Escherichia coli Small ribosomal subunit protein uS13 (rpsM)

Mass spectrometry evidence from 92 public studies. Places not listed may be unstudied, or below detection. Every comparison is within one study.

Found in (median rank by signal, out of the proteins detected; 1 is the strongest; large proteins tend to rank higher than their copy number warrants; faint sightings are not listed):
- cultured cells (Escherichia coli with Escherichia phage hildybeyeler): #24 of 2400 (1 study)
- cultured cells (Escherichia coli with Escherichia virus T7): #32 of 2700 (1 study)
- cultured cells (Escherichia coli with Eggerthella lenta): #50 of 1300 (1 study)
- cultured cells (Escherichia coli with Piromyces finnis): #75 of 1600 (1 study)
- cultured cells: #80 of 1600 (72 studies, middle half 45 to 130)
- biofilm: #140 of 2100 (2 studies, 110 to 160)
- adhered cells: #140 of 1000 (1 study)
- SNU-C5 cells (Homo sapiens with Escherichia coli): #3800 of 9100 (1 study)

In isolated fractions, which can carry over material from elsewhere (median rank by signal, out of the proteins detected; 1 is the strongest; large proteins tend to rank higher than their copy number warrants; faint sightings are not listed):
- cultured cells, 30S ribosomal particles: #8 of 1000 (1 study)
- cultured cells, 20S particles: #19 of 1100 (1 study)
- cultured cells, 40S particles: #23 of 1000 (1 study)
- cultured cells, soluble high molecular weight fraction: #33 of 1800 (1 study)
- cultured cells, membrane vesicles, gradient fraction 2: #26 of 760 (1 study)
- cultured cells, ribosomes: #23 of 460 (2 studies, 21 to 25)
- cultured cells, 50S ribosomal particles: #37 of 860 (1 study)
- cultured cells, Tris-soluble fraction: #37 of 830 (1 study)
- cultured cells, soluble fraction: #69 of 2100 (1 study)
- cultured cells, 50S ribosomal subunits: #39 of 560 (1 study)
- cultured cells, insoluble fraction: #88 of 1500 (4 studies, 8 to 140)
- cultured cells, extracellular vesicles: #66 of 660 (2 studies, 48 to 84)
- cultured cells, OOPS interphase: #87 of 1100 (1 study)
- cultured cells, membrane vesicles, gradient fraction 11: #120 of 1900 (1 study)
- cultured cells, membrane vesicles, gradient fraction 10: #110 of 1100 (1 study)
- cultured cells, membrane vesicles, gradient fraction 3: #140 of 1600 (1 study)
- cultured cells, Tris/SDS-soluble fraction: #87 of 650 (1 study)
- colony biofilm, outer membrane and extracellular matrix: #86 of 610 (1 study)
- cultured cells, membranes: #150 of 1600 (2 studies, 110 to 200)
- cultured cells, membrane vesicles: #160 of 1500 (1 study)
- cultured cells, membrane vesicles, gradient fraction 8: #200 of 2000 (1 study)
- cultured cells, protein aggregates: #230 of 2400 (1 study)
- cultured cells, membrane vesicles, gradient fraction 7: #240 of 2000 (1 study)
- cultured cells, membrane vesicles, gradient fraction 6: #270 of 2000 (1 study)
- cultured cells, inclusion bodies: #210 of 1100 (1 study)
- cultured cells, membrane vesicles, gradient fraction 5: #310 of 2000 (1 study)
- cultured cells, membrane vesicles, gradient fraction 4: #330 of 2000 (1 study)

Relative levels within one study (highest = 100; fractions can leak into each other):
- fractions of cultured cells: membrane vesicles, gradient fraction 2 100, membrane vesicles, gradient fraction 11 39, membrane vesicles, gradient fraction 3 38, membrane vesicles, gradient fraction 10 32, down to membrane vesicles, gradient fraction 5 20
- fractions of cultured cells: Tris-soluble fraction 100, Tris/SDS-soluble fraction 48, Tris/Triton X-100-soluble fraction 6

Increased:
- soft HA gel (44 Pa) vs stiffer HA gel (2 kPa), in Escherichia coli K-12 cells adhered for 3 h to hyaluronic acid hydrogels: 2.6-fold (n=3)
- periplasmic hGH production (OmpA signal peptide) vs empty vector, in Escherichia coli W3110 Δrha cells carrying a rhamnose-inducible expression vector, grown in LB: 1.8-fold (n=3)
- 90 min outgrowth vs stationary phase (0 min), in Escherichia coli K-12 cells growing in LB: 2.9-fold (n=2)
- glucose plus casamino acids vs glucose only, strain LY177, in Escherichia coli cells grown in M9 minimal medium: 1.5-fold (n=3)
- lyophilized vs flash-frozen cell pellets before bead-beating, in cultured Escherichia coli K-12 MG1655 cells grown in LB broth: 4.2-fold (n=5)
- EPEC-0 infection (2 h) vs uninfected, in human SNU-C5 colorectal cancer cells: 4.3-fold (n=2)
- EPEC-1 infection (2 h) vs uninfected, in human SNU-C5 colorectal cancer cells: 21-fold (n=2)
- EPEC-2 infection (2 h) vs uninfected, in human SNU-C5 colorectal cancer cells: 17-fold (n=2)
- EPEC-1 TirAA infection (2 h) vs uninfected, in human SNU-C5 colorectal cancer cells: 26-fold (n=2)

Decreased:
- 20S particles vs 30S particles, both in rneΔMTS strain, in 20S particles from sucrose gradients of Escherichia coli K-12 cells vs 30S ribosomal particles from sucrose gradients of Escherichia coli K-12 cells: 11-fold (n=3)
- RNase digestion vs no RNase, in OOPS interphase (protein-RNA adducts) from UV-cross-linked Escherichia coli cells: 1.9-fold (n=4)
- K4M* strain vs K4e parental strain, in engineered formatotrophic Escherichia coli K4 strains: 1.7-fold (n=3)
- evolved K4Me2 vs K4e parental strain, in engineered formatotrophic Escherichia coli K4 strains: 1.7-fold (n=3)
- strain LY177 vs strain BW25113, both in glucose, in Escherichia coli cells grown in M9 minimal medium: 2-fold (n=3)

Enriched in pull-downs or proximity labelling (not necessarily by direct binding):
- SecY-SPA pull-down vs control pull-down, in anti-FLAG pull-downs of peptidisc-reconstituted membrane proteome from Escherichia coli K-12 cells: 3.5-fold (n=3)
- Resc4 pull-down vs column without bait, in soluble lysate of Escherichia coli on Ni-NTA columns: 3.5-fold (n=2)
- DXPS-ABP 1 adduct pull-down vs biotin control, in pull-downs from Escherichia coli MG1655 lysate with immobilized DXPS-ABP 1 adducts: 4.3-fold (n=3, technical repeats)

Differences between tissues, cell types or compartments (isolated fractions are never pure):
- Tris/Triton X-100-soluble fraction vs Tris-soluble fraction, in Escherichia coli K-12 MG1655 cells grown in LB to early stationary phase: 11-fold lower (n=3)
- Tris/SDS-soluble fraction vs Tris-soluble fraction, in Escherichia coli K-12 MG1655 cells grown in LB to early stationary phase: 1.6-fold lower (n=3)